# Sowaha Ankyrin repeat domain-containing protein SOWAHA, Mus musculus

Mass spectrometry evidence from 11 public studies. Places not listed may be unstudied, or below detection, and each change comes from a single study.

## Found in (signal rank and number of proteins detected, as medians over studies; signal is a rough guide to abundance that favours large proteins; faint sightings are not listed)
* striatum	rank 3900 of 7000 (2 studies, 3500 to 4300)
* dentate gyrus	rank 3300 of 4700 (1 study)
* hippocampus	rank 4200 of 7000 (6 studies, 2800 to 4700)
* brain	rank 4800 of 9100 (2 studies, 3100 to 6600)